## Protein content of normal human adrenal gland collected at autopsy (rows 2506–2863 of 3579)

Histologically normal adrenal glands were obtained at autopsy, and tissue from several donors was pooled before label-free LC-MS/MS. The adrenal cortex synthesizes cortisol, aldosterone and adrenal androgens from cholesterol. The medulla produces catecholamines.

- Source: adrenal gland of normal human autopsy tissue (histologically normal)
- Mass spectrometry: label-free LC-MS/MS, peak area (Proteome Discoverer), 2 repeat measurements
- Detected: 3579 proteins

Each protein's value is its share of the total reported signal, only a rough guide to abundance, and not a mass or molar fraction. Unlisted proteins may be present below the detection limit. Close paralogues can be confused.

- Spermatid perinuclear RNA-binding protein (STRBP) — 12 ppm, seen in 1 of 2
- Dephospho-CoA kinase domain-containing protein (DCAKD) — 12 ppm, seen in 1 of 2
- Translation initiation factor eIF2B subunit epsilon (EIF2B5) — 12 ppm
- Histone deacetylase complex subunit SAP18 (SAP18) — 12 ppm
- Small ribosomal subunit protein eS27 (RPS27) — 12 ppm, seen in 1 of 2
- Serpin B9 (SERPINB9) — 12 ppm
- Translation initiation factor eIF2B subunit alpha (EIF2B1) — 12 ppm, seen in 1 of 2
- CXXC motif containing zinc binding protein (CZIB) — 12 ppm, seen in 1 of 2
- DnaJ homolog subfamily C member 7 (DNAJC7) — 12 ppm
- LIM domain and actin-binding protein 1 (LIMA1) — 12 ppm
- Methylosome protein WDR77 (WDR77) — 12 ppm
- Small ribosomal subunit protein uS14m (MRPS14) — 12 ppm, seen in 1 of 2
- Protein O-glucosyltransferase 1 (POGLUT1) — 12 ppm
- Calcium load-activated calcium channel (TMCO1) — 12 ppm
- ATP-binding cassette sub-family F member 3 (ABCF3) — 12 ppm
- WASH complex subunit 4 (WASHC4) — 12 ppm
- Sorting nexin-1 (SNX1) — 12 ppm
- Eukaryotic translation initiation factor 2A (EIF2A) — 12 ppm
- Unconventional myosin-Ia (MYO1A) — 12 ppm
- Alpha-aminoadipic semialdehyde synthase, mitochondrial (AASS) — 12 ppm
- Y-box-binding protein 1 (YBX1) — 12 ppm
- Translin-associated protein X (TSNAX) — 12 ppm, seen in 1 of 2
- Double-strand break repair protein MRE11 (MRE11) — 12 ppm
- Phosphoribosylformylglycinamidine synthase (PFAS) — 12 ppm
- Cell division cycle and apoptosis regulator protein 1 (CCAR1) — 12 ppm
- Protein CDV3 homolog (CDV3) — 12 ppm, seen in 1 of 2
- Mitochondrial enolase superfamily member 1 (ENOSF1) — 11 ppm, seen in 1 of 2
- HLA class II histocompatibility antigen, DQ beta 2 chain (HLA-DQB2) — 11 ppm, seen in 1 of 2
- Chromodomain-helicase-DNA-binding protein 4 (CHD4) — 11 ppm
- Chromodomain-helicase-DNA-binding protein 5 (CHD5) — 11 ppm
- Golgin subfamily B member 1 (GOLGB1) — 11 ppm
- Optic atrophy 3 protein (OPA3) — 11 ppm
- GPI-anchor transamidase (PIGK) — 11 ppm
- Protein phosphatase 1F (PPM1F) — 11 ppm
- Structural maintenance of chromosomes protein 1A (SMC1A) — 11 ppm
- NADH-ubiquinone oxidoreductase chain 4 (MT-ND4) — 11 ppm, seen in 1 of 2
- Prostamide/prostaglandin F synthase (PRXL2B) — 11 ppm, seen in 1 of 2
- Nucleosome assembly protein 1-like 5 (NAP1L5) — 11 ppm, seen in 1 of 2
- GRIP1-associated protein 1 (GRIPAP1) — 11 ppm
- Tight junction protein 1 (TJP1) — 11 ppm
- S-adenosylhomocysteine hydrolase-like protein 1 (AHCYL1) — 11 ppm
- Thiopurine S-methyltransferase (TPMT) — 11 ppm
- 45 kDa calcium-binding protein (SDF4) — 11 ppm
- NAD(+) hydrolase SARM1 (SARM1) — 11 ppm
- TBC1 domain family member 13 (TBC1D13) — 11 ppm, seen in 1 of 2
- Copper transport protein ATOX1 (ATOX1) — 11 ppm, seen in 1 of 2
- Protein disulfide isomerase CRELD1 (CRELD1) — 11 ppm, seen in 1 of 2
- Mitofusin-1 (MFN1) — 11 ppm
- Exportin-2 (CSE1L) — 11 ppm
- Platelet factor 4 (PF4) — 11 ppm, seen in 1 of 2
- Bcl-2-like protein 13 (BCL2L13) — 11 ppm
- Squalene monooxygenase (SQLE) — 11 ppm
- 3-oxoacyl-[acyl-carrier-protein] synthase, mitochondrial (OXSM) — 11 ppm, seen in 1 of 2
- Tetratricopeptide repeat protein 38 (TTC38) — 11 ppm
- Actin-binding protein WASF2 (WASF2) — 11 ppm
- Solute carrier family 41 member 3 (SLC41A3) — 11 ppm, seen in 1 of 2
- SEC23-interacting protein (SEC23IP) — 11 ppm, seen in 1 of 2
- Protein scribble homolog (SCRIB) — 11 ppm
- Coagulation factor XII (F12) — 11 ppm
- Glutamate-rich WD repeat-containing protein 1 (GRWD1) — 11 ppm
- Uveal autoantigen with coiled-coil domains and ankyrin repeats (UACA) — 11 ppm, seen in 1 of 2
- Delta-sarcoglycan (SGCD) — 11 ppm, seen in 1 of 2
- Fibulin-2 (FBLN2) — 11 ppm
- Protein FMC1 homolog (FMC1) — 11 ppm
- Signal peptide peptidase (HM13) — 11 ppm
- NBAS subunit of NRZ tethering complex (NBAS) — 11 ppm
- Signal transducer and activator of transcription 6 (STAT6) — 11 ppm
- AP2-associated protein kinase 1 (AAK1) — 11 ppm
- Peroxisomal biogenesis factor 19 (PEX19) — 11 ppm
- GMP synthase [glutamine-hydrolyzing] (GMPS) — 11 ppm, seen in 1 of 2
- Protein Niban 1 (NIBAN1) — 11 ppm
- Butyrophilin subfamily 3 member A3 (BTN3A3) — 11 ppm
- Serine/threonine-protein kinase TBK1 (TBK1) — 11 ppm
- Transmembrane protein 192 (TMEM192) — 11 ppm
- Mitofusin-2 (MFN2) — 11 ppm
- Probable ATP-dependent RNA helicase DDX46 (DDX46) — 11 ppm
- COP9 signalosome complex subunit 5 (COPS5) — 11 ppm
- Squalene synthase (FDFT1) — 11 ppm, seen in 1 of 2
- Coiled-coil domain-containing protein 134 (CCDC134) — 11 ppm
- 182 kDa tankyrase-1-binding protein (TNKS1BP1) — 11 ppm
- Bis(5'-nucleosyl)-tetraphosphatase [asymmetrical] (NUDT2) — 11 ppm, seen in 1 of 2
- Dual specificity mitogen-activated protein kinase kinase 2 (MAP2K2) — 11 ppm
- Shootin-1 (SHTN1) — 11 ppm
- Cullin-5 (CUL5) — 11 ppm
- Tumor necrosis factor alpha-induced protein 2 (TNFAIP2) — 11 ppm, seen in 1 of 2
- Patatin-like phospholipase domain-containing protein 6 (PNPLA6) — 10 ppm
- Thyroxine-binding globulin (SERPINA7) — 10 ppm
- Lys-63-specific deubiquitinase BRCC36 (BRCC3) — 10 ppm, seen in 1 of 2
- Vacuolar protein sorting-associated protein 33B (VPS33B) — 10 ppm
- Armadillo repeat-containing X-linked protein 3 (ARMCX3) — 10 ppm, seen in 1 of 2
- DBH-like monooxygenase protein 1 (MOXD1) — 10 ppm
- Sorting nexin-17 (SNX17) — 10 ppm, seen in 1 of 2
- Proton-coupled zinc antiporter SLC30A9, mitochondrial (SLC30A9) — 10 ppm
- Dystrophin (DMD) — 10 ppm
- Peptidyl-prolyl cis-trans isomerase FKBP9 (FKBP9) — 10 ppm, seen in 1 of 2
- Protein tyrosine phosphatase type IVA 1 (PTP4A1) — 10 ppm, seen in 1 of 2
- Protein tyrosine phosphatase type IVA 2 (PTP4A2) — 10 ppm, seen in 1 of 2
- Glycogen [starch] synthase, muscle (GYS1) — 10 ppm, seen in 1 of 2
- Plexin domain-containing protein 2 (PLXDC2) — 10 ppm
- Mucolipin-1 (MCOLN1) — 10 ppm, seen in 1 of 2
- Transcription elongation factor A protein-like 5 (TCEAL5) — 10 ppm, seen in 1 of 2
- Transcription elongation factor A protein-like 3 (TCEAL3) — 10 ppm, seen in 1 of 2
- Transcription elongation factor A protein-like 6 (TCEAL6) — 10 ppm, seen in 1 of 2
- DCN1-like protein 1 (DCUN1D1) — 10 ppm
- Galectin-related protein (LGALSL) — 10 ppm, seen in 1 of 2
- Epsin-1 (EPN1) — 10 ppm
- Toll-like receptor 3 (TLR3) — 10 ppm, seen in 1 of 2
- Blood group Rh(D) polypeptide (RHD) — 10 ppm, seen in 1 of 2
- Protein phosphatase 1 regulatory subunit 12A (PPP1R12A) — 10 ppm
- Mitochondrial import inner membrane translocase subunit Tim13 (TIMM13) — 10 ppm, seen in 1 of 2
- Reticulophagy regulator 3 (RETREG3) — 10 ppm
- Carboxypeptidase B2 (CPB2) — 10 ppm
- Diphosphoinositol polyphosphate phosphohydrolase 2 (NUDT4) — 10 ppm
- Epidermal growth factor receptor substrate 15-like 1 (EPS15L1) — 10 ppm
- Prostacyclin synthase (PTGIS) — 10 ppm
- Tubulin-specific chaperone C (TBCC) — 10 ppm, seen in 1 of 2
- Ran GTPase-activating protein 1 (RANGAP1) — 10 ppm, seen in 1 of 2
- CAP-Gly domain-containing linker protein 1 (CLIP1) — 10 ppm
- Glutamine--fructose-6-phosphate aminotransferase [isomerizing] 1 (GFPT1) — 10 ppm
- Ubiquitin carboxyl-terminal hydrolase 13 (USP13) — 10 ppm
- Stathmin (STMN1) — 10 ppm
- Armadillo repeat-containing X-linked protein 2 (ARMCX2) — 10 ppm
- Geranylgeranyl transferase type-2 subunit alpha (RABGGTA) — 10 ppm
- Splicing factor 3B subunit 6 (SF3B6) — 10 ppm
- RNA cytosine C(5)-methyltransferase NSUN2 (NSUN2) — 10 ppm, seen in 1 of 2
- Ribokinase (RBKS) — 10 ppm
- Arfaptin-1 (ARFIP1) — 10 ppm, seen in 1 of 2
- Ubiquitin-like modifier-activating enzyme 6 (UBA6) — 9.9 ppm
- Acetyl-CoA carboxylase 2 (ACACB) — 9.9 ppm
- E3 ubiquitin-protein ligase UBR4 (UBR4) — 9.9 ppm
- Synaptopodin-2 (SYNPO2) — 9.9 ppm
- Superkiller complex protein 3 (SKIC3) — 9.9 ppm
- Charged multivesicular body protein 3 (CHMP3) — 9.9 ppm, seen in 1 of 2
- Glutamate--cysteine ligase regulatory subunit (GCLM) — 9.9 ppm
- Ferroptosis suppressor protein 1 (AIFM2) — 9.9 ppm, seen in 1 of 2
- Polymerase delta-interacting protein 2 (POLDIP2) — 9.9 ppm
- Major facilitator superfamily domain-containing protein 10 (MFSD10) — 9.9 ppm
- Immunoglobulin heavy variable 3-72 (IGHV3-72) — 9.8 ppm
- Complex I assembly factor TIMMDC1, mitochondrial (TIMMDC1) — 9.8 ppm
- Secretory carrier-associated membrane protein 3 (SCAMP3) — 9.8 ppm
- Proteasome activator complex subunit 3 (PSME3) — 9.7 ppm
- Ubiquinone biosynthesis monooxygenase COQ6, mitochondrial (COQ6) — 9.7 ppm
- Serpin B6 (SERPINB6) — 9.7 ppm, seen in 1 of 2
- Tubulin gamma-1 chain (TUBG1) — 9.7 ppm
- TBC1 domain family member 15 (TBC1D15) — 9.7 ppm
- Nexilin (NEXN) — 9.7 ppm
- Endoglin (ENG) — 9.7 ppm
- Adenylyl cyclase-associated protein 2 (CAP2) — 9.7 ppm
- Ras-related protein Rab-34 (RAB34) — 9.7 ppm, seen in 1 of 2
- Elongin-C (ELOC) — 9.6 ppm, seen in 1 of 2
- Protein PAXX (PAXX) — 9.6 ppm, seen in 1 of 2
- Serine/threonine-protein kinase 3 (STK3) — 9.6 ppm, seen in 1 of 2
- Maestro heat-like repeat-containing protein family member 1 (MROH1) — 9.6 ppm
- Ras-related protein Rab-6D (RAB6D) — 9.6 ppm, seen in 1 of 2
- AP-3 complex subunit beta-2 (AP3B2) — 9.6 ppm
- DAZ-associated protein 1 (DAZAP1) — 9.5 ppm, seen in 1 of 2
- Mitochondrial import receptor subunit TOM34 (TOMM34) — 9.5 ppm
- Ninjurin-1 (NINJ1) — 9.5 ppm, seen in 1 of 2
- Protein FAM3C (FAM3C) — 9.4 ppm
- Exocyst complex component 8 (EXOC8) — 9.4 ppm
- Ragulator complex protein LAMTOR2 (LAMTOR2) — 9.4 ppm, seen in 1 of 2
- Coiled-coil domain-containing protein 93 (CCDC93) — 9.4 ppm
- Pyridoxal-dependent decarboxylase domain-containing protein 1 (PDXDC1) — 9.4 ppm, seen in 1 of 2
- Cleavage and polyadenylation specificity factor subunit 7 (CPSF7) — 9.4 ppm
- Nuclease EXOG, mitochondrial (EXOG) — 9.4 ppm
- HLA class I histocompatibility antigen, alpha chain F (HLA-F) — 9.4 ppm, seen in 1 of 2
- Integrin alpha-IIb (ITGA2B) — 9.3 ppm, seen in 1 of 2
- 1-phosphatidylinositol 4,5-bisphosphate phosphodiesterase delta-1 (PLCD1) — 9.3 ppm
- Oxysterol-binding protein-related protein 8 (OSBPL8) — 9.3 ppm
- Formin-like protein 3 (FMNL3) — 9.3 ppm
- Formin-like protein 2 (FMNL2) — 9.3 ppm
- Protein S100-A16 (S100A16) — 9.3 ppm, seen in 1 of 2
- Golgi-associated kinase 1B (GASK1B) — 9.3 ppm, seen in 1 of 2
- Nuclear factor 1 A-type (NFIA) — 9.3 ppm, seen in 1 of 2
- Nuclear factor 1 B-type (NFIB) — 9.3 ppm, seen in 1 of 2
- Nuclear factor 1 X-type (NFIX) — 9.3 ppm, seen in 1 of 2
- Paraneoplastic antigen-like protein 8B (PNMA8B) — 9.3 ppm
- Synaptojanin-2-binding protein (SYNJ2BP) — 9.3 ppm
- Small ribosomal subunit protein mS29 (DAP3) — 9.3 ppm
- N-alpha-acetyltransferase 25, NatB auxiliary subunit (NAA25) — 9.2 ppm, seen in 1 of 2
- ELKS/Rab6-interacting/CAST family member 1 (ERC1) — 9.2 ppm
- Tyrosine-protein kinase CSK (CSK) — 9.2 ppm
- Exopolyphosphatase PRUNE1 (PRUNE1) — 9.2 ppm, seen in 1 of 2
- Uncharacterized protein C11orf96 (C11orf96) — 9.1 ppm
- Rho GTPase-activating protein 18 (ARHGAP18) — 9.1 ppm, seen in 1 of 2
- eIF5-mimic protein 1 (BZW2) — 9.1 ppm
- Serine--tRNA ligase, mitochondrial (SARS2) — 9.1 ppm
- Cyclin-dependent kinase 17 (CDK17) — 9.1 ppm, seen in 1 of 2
- Cyclin-dependent kinase 9 (CDK9) — 9.1 ppm, seen in 1 of 2
- Cyclin-dependent kinase 15 (CDK15) — 9.1 ppm, seen in 1 of 2
- Fibroblast growth factor receptor 4 (FGFR4) — 9.1 ppm, seen in 1 of 2
- Fibroblast growth factor receptor 3 (FGFR3) — 9.1 ppm, seen in 1 of 2
- Cyclin-dependent kinase 2 (CDK2) — 9.1 ppm, seen in 1 of 2
- Cyclin-dependent kinase 6 (CDK6) — 9.1 ppm, seen in 1 of 2
- Cyclin-dependent kinase 1 (CDK1) — 9.1 ppm, seen in 1 of 2
- Tyrosine-protein kinase Fgr (FGR) — 9.1 ppm, seen in 1 of 2
- Cyclin-dependent kinase 14 (CDK14) — 9.1 ppm, seen in 1 of 2
- Cyclin-dependent kinase 18 (CDK18) — 9.1 ppm, seen in 1 of 2
- N-acetylglucosamine-6-phosphate deacetylase (AMDHD2) — 9.1 ppm
- Protein transport protein Sec24D (SEC24D) — 9.1 ppm
- Regulatory-associated protein of mTOR (RPTOR) — 9 ppm
- T-box brain protein 1 (TBR1) — 8.9 ppm, seen in 1 of 2
- CLIP-associating protein 1 (CLASP1) — 8.9 ppm, seen in 1 of 2
- CLIP-associating protein 2 (CLASP2) — 8.9 ppm, seen in 1 of 2
- Monoglyceride lipase (MGLL) — 8.9 ppm, seen in 1 of 2
- Selenocysteine-specific elongation factor (EEFSEC) — 8.9 ppm
- HLA class I histocompatibility antigen, alpha chain E (HLA-E) — 8.9 ppm
- Homeobox protein ARX (ARX) — 8.9 ppm
- Small ubiquitin-related modifier 5 (SUMO1P1) — 8.9 ppm, seen in 1 of 2
- Keratin, type II cytoskeletal 73 (KRT73) — 8.9 ppm, seen in 1 of 2
- Golgi to ER traffic protein 4 homolog (GET4) — 8.8 ppm
- CB1 cannabinoid receptor-interacting protein 1 (CNRIP1) — 8.8 ppm, seen in 1 of 2
- Charged multivesicular body protein 7 (CHMP7) — 8.8 ppm
- Polyribonucleotide nucleotidyltransferase 1, mitochondrial (PNPT1) — 8.8 ppm, seen in 1 of 2
- Inositol 1,4,5-trisphosphate receptor-interacting protein (ITPRIP) — 8.8 ppm, seen in 1 of 2
- Rab3 GTPase-activating protein non-catalytic subunit (RAB3GAP2) — 8.8 ppm
- Phosphoribosyltransferase domain-containing protein 1 (PRTFDC1) — 8.8 ppm
- Glutaredoxin-3 (GLRX3) — 8.8 ppm, seen in 1 of 2
- Pyruvate dehydrogenase phosphatase regulatory subunit, mitochondrial (PDPR) — 8.8 ppm
- Vesicle transport protein USE1 (USE1) — 8.8 ppm, seen in 1 of 2
- Calcium uniporter protein, mitochondrial (MCU) — 8.8 ppm
- Sister chromatid cohesion protein PDS5 homolog B (PDS5B) — 8.7 ppm
- Nectin-2 (NECTIN2) — 8.7 ppm, seen in 1 of 2
- EF-hand domain-containing protein D1 (EFHD1) — 8.7 ppm, seen in 1 of 2
- SPARC (SPARC) — 8.7 ppm, seen in 1 of 2
- Arf-GAP domain and FG repeat-containing protein 1 (AGFG1) — 8.7 ppm
- Vesicle transport protein GOT1B (GOLT1B) — 8.7 ppm
- Eukaryotic translation initiation factor 4H (EIF4H) — 8.7 ppm, seen in 1 of 2
- Glutamine-dependent NAD(+) synthetase (NADSYN1) — 8.7 ppm
- Small ribosomal subunit protein mS31 (MRPS31) — 8.7 ppm, seen in 1 of 2
- 5-oxoprolinase (OPLAH) — 8.6 ppm
- Phosphatidylinositol 3-kinase regulatory subunit alpha (PIK3R1) — 8.6 ppm, seen in 1 of 2
- PAT complex subunit CCDC47 (CCDC47) — 8.6 ppm, seen in 1 of 2
- Transmembrane protein 263 (TMEM263) — 8.6 ppm
- Serine/threonine-protein kinase PAK 2 (PAK2) — 8.6 ppm
- Large ribosomal subunit protein uL13m (MRPL13) — 8.6 ppm
- Small ribosomal subunit protein mS40 (MRPS18B) — 8.6 ppm
- Coiled-coil domain-containing protein 88B (CCDC88B) — 8.6 ppm, seen in 1 of 2
- Serpin B12 (SERPINB12) — 8.6 ppm, seen in 1 of 2
- Glycogen synthase kinase-3 alpha (GSK3A) — 8.6 ppm
- Supervillin (SVIL) — 8.6 ppm, seen in 1 of 2
- Spatacsin (SPG11) — 8.6 ppm
- Caspase-1 (CASP1) — 8.6 ppm
- Torsin-1B (TOR1B) — 8.5 ppm
- Transmembrane protein 126A (TMEM126A) — 8.5 ppm, seen in 1 of 2
- Lipid scramblase CLPTM1L (CLPTM1L) — 8.5 ppm, seen in 1 of 2
- E3 ubiquitin-protein ligase HECTD3 (HECTD3) — 8.5 ppm
- Actin-related protein 10 (ACTR10) — 8.5 ppm
- Signal transducing adapter molecule 1 (STAM) — 8.5 ppm
- Thymidylate kinase (DTYMK) — 8.5 ppm
- Nuclear protein localization protein 4 homolog (NPLOC4) — 8.4 ppm
- Serine/threonine-protein kinase 11-interacting protein (STK11IP) — 8.4 ppm
- Calcineurin B homologous protein 3 (TESC) — 8.4 ppm, seen in 1 of 2
- Golgin subfamily A member 2 (GOLGA2) — 8.4 ppm, seen in 1 of 2
- Endosomal/lysosomal proton channel TMEM175 (TMEM175) — 8.4 ppm
- Stimulator of interferon genes protein (STING1) — 8.4 ppm, seen in 1 of 2
- V-type proton ATPase subunit F (ATP6V1F) — 8.4 ppm, seen in 1 of 2
- Clustered mitochondria protein homolog (CLUH) — 8.4 ppm
- THUMP domain-containing protein 1 (THUMPD1) — 8.4 ppm, seen in 1 of 2
- UBX domain-containing protein 1 (UBXN1) — 8.4 ppm
- Proton myo-inositol cotransporter (SLC2A13) — 8.4 ppm, seen in 1 of 2
- Casein kinase II subunit alpha' (CSNK2A2) — 8.4 ppm
- Oxysterol-binding protein-related protein 9 (OSBPL9) — 8.3 ppm, seen in 1 of 2
- Guanine nucleotide-binding protein-like 1 (GNL1) — 8.3 ppm
- E3 ubiquitin-protein ligase HECTD1 (HECTD1) — 8.3 ppm, seen in 1 of 2
- Putative hydroxypyruvate isomerase (HYI) — 8.3 ppm, seen in 1 of 2
- Neuropilin-1 (NRP1) — 8.3 ppm
- Interferon-inducible double-stranded RNA-dependent protein kinase activator A (PRKRA) — 8.3 ppm
- Ubiquitin-conjugating enzyme E2 H (UBE2H) — 8.3 ppm
- Echinoderm microtubule-associated protein-like 3 (EML3) — 8.3 ppm
- Protein LSM12 (LSM12) — 8.3 ppm, seen in 1 of 2
- Ras-related protein Rab-23 (RAB23) — 8.3 ppm, seen in 1 of 2
- Integrin alpha-6 (ITGA6) — 8.3 ppm, seen in 1 of 2
- E3 ubiquitin-protein ligase RNF170 (RNF170) — 8.2 ppm
- Nucleoporin Nup43 (NUP43) — 8.2 ppm
- Wolframin (WFS1) — 8.2 ppm
- Nuclear pore complex protein Nup160 (NUP160) — 8.2 ppm, seen in 1 of 2
- Density-regulated protein (DENR) — 8.2 ppm, seen in 1 of 2
- Protein dpy-30 homolog (DPY30) — 8.2 ppm
- Elongator complex protein 1 (ELP1) — 8.2 ppm, seen in 1 of 2
- Chromobox protein homolog 5 (CBX5) — 8.1 ppm, seen in 1 of 2
- Cdc42-interacting protein 4 (TRIP10) — 8.1 ppm, seen in 1 of 2
- Conserved oligomeric Golgi complex subunit 8 (COG8) — 8.1 ppm, seen in 1 of 2
- PI-PLC X domain-containing protein 3 (PLCXD3) — 8.1 ppm
- Vacuolar protein sorting-associated protein 18 homolog (VPS18) — 8.1 ppm
- Tyrosine-protein phosphatase non-receptor type 6 (PTPN6) — 8.1 ppm, seen in 1 of 2
- Nuclear factor 1 C-type (NFIC) — 8.1 ppm, seen in 1 of 2
- von Willebrand factor A domain-containing protein 1 (VWA1) — 8.1 ppm
- Glutaminyl-peptide cyclotransferase (QPCT) — 8.1 ppm
- Selenide, water dikinase 1 (SEPHS1) — 8.1 ppm, seen in 1 of 2
- N-acylglucosamine 2-epimerase (RENBP) — 8 ppm
- Unconventional myosin-Ib (MYO1B) — 8 ppm
- Far upstream element-binding protein 3 (FUBP3) — 8 ppm, seen in 1 of 2
- Ankyrin-3 (ANK3) — 7.9 ppm, seen in 1 of 2
- LIM and calponin homology domains-containing protein 1 (LIMCH1) — 7.9 ppm, seen in 1 of 2
- Plasma kallikrein (KLKB1) — 7.9 ppm
- Integrin beta-2 (ITGB2) — 7.9 ppm
- Peroxisomal membrane protein 11B (PEX11B) — 7.9 ppm
- Large ribosomal subunit protein mL50 (MRPL50) — 7.9 ppm, seen in 1 of 2
- NEDD8-activating enzyme E1 regulatory subunit (NAE1) — 7.9 ppm
- Mitochondrial amidoxime-reducing component 1 (MTARC1) — 7.9 ppm, seen in 1 of 2
- Spermidine synthase (SRM) — 7.8 ppm
- Golgi integral membrane protein 4 (GOLIM4) — 7.8 ppm
- Tripartite motif-containing protein 16 (TRIM16) — 7.8 ppm, seen in 1 of 2
- SWI/SNF-related matrix-associated actin-dependent regulator of chromatin subfamily A member 5 (SMARCA5) — 7.8 ppm
- TRIO and F-actin-binding protein (TRIOBP) — 7.8 ppm
- Protein MON2 homolog (MON2) — 7.7 ppm
- Synaptosomal-associated protein 23 (SNAP23) — 7.7 ppm, seen in 1 of 2
- Neurobeachin (NBEA) — 7.7 ppm, seen in 1 of 2
- Thyroid receptor-interacting protein 6 (TRIP6) — 7.7 ppm
- Interferon-induced GTP-binding protein Mx2 (MX2) — 7.7 ppm
- Interferon-induced GTP-binding protein Mx1 (MX1) — 7.7 ppm
- ATP-binding cassette sub-family E member 1 (ABCE1) — 7.7 ppm
- Mitochondrial import inner membrane translocase subunit Tim8 B (TIMM8B) — 7.7 ppm, seen in 1 of 2
- Regulator of chromosome condensation (RCC1) — 7.7 ppm
- ATP-dependent RNA helicase DHX30 (DHX30) — 7.7 ppm
- Torsin-1A (TOR1A) — 7.7 ppm
- Lymphatic vessel endothelial hyaluronic acid receptor 1 (LYVE1) — 7.7 ppm
- Ethanolamine-phosphate cytidylyltransferase (PCYT2) — 7.7 ppm, seen in 1 of 2
- Malonate--CoA ligase ACSF3, mitochondrial (ACSF3) — 7.7 ppm, seen in 1 of 2
- 5'-nucleotidase domain-containing protein 1 (NT5DC1) — 7.6 ppm, seen in 1 of 2
- Integrin beta-4 (ITGB4) — 7.6 ppm
- PHD finger-like domain-containing protein 5A (PHF5A) — 7.6 ppm, seen in 1 of 2
- Exocyst complex component 7 (EXOC7) — 7.6 ppm
- Marginal zone B- and B1-cell-specific protein (MZB1) — 7.6 ppm
- COUP transcription factor 2 (NR2F2) — 7.6 ppm
- U2 small nuclear ribonucleoprotein A' (SNRPA1) — 7.5 ppm
- Asparaginyl-tRNA synthetase (NARS2) — 7.5 ppm
- Uridine 5'-monophosphate synthase (UMPS) — 7.5 ppm
- DNA dC->dU-editing enzyme APOBEC-3C (APOBEC3C) — 7.5 ppm, seen in 1 of 2
- Ferritin light chain (FTL) — 7.5 ppm, seen in 1 of 2
- Conserved oligomeric Golgi complex subunit 1 (COG1) — 7.5 ppm
- Huntingtin (HTT) — 7.5 ppm
- Peptidyl-prolyl cis-trans isomerase FKBP11 (FKBP11) — 7.5 ppm, seen in 1 of 2
- Ribonuclease K6 (RNASE6) — 7.5 ppm, seen in 1 of 2
- Calcium homeostasis endoplasmic reticulum protein (CHERP) — 7.5 ppm
- Phospholipid-transporting ATPase IA (ATP8A1) — 7.4 ppm
- Ras-related GTP-binding protein C (RRAGC) — 7.4 ppm
- EKC/KEOPS complex subunit TPRKB (TPRKB) — 7.4 ppm
- Oxygen-dependent coproporphyrinogen-III oxidase, mitochondrial (CPOX) — 7.4 ppm, seen in 1 of 2
- ATP synthase F(0) complex subunit k, mitochondrial (ATP5MK) — 7.4 ppm, seen in 1 of 2
- Host cell factor 1 (HCFC1) — 7.4 ppm, seen in 1 of 2
- Melanoma-associated antigen D2 (MAGED2) — 7.4 ppm
- Protein unc-119 homolog B (UNC119B) — 7.4 ppm, seen in 1 of 2
- Protein unc-119 homolog A (UNC119) — 7.4 ppm, seen in 1 of 2
- E3 SUMO-protein ligase RanBP2 (RANBP2) — 7.4 ppm
- N-acylethanolamine-hydrolyzing acid amidase (NAAA) — 7.4 ppm
- Phosphorylase b kinase gamma catalytic chain, liver/testis isoform (PHKG2) — 7.3 ppm, seen in 1 of 2
- Unconventional myosin-If (MYO1F) — 7.3 ppm
- Unconventional myosin-Ie (MYO1E) — 7.3 ppm
- Corticosteroid-binding globulin (SERPINA6) — 7.3 ppm, seen in 1 of 2
- Ceramide synthase 2 (CERS2) — 7.3 ppm
- Thioredoxin, mitochondrial (TXN2) — 7.3 ppm, seen in 1 of 2
- Thiamine-triphosphatase (THTPA) — 7.3 ppm, seen in 1 of 2
- Sigma intracellular receptor 2 (TMEM97) — 7.3 ppm
- ATPase family gene 2 protein homolog B (AFG2B) — 7.2 ppm, seen in 1 of 2
- Matrilin-2 (MATN2) — 7.2 ppm
- Mitochondrial basic amino acids transporter (SLC25A29) — 7.2 ppm, seen in 1 of 2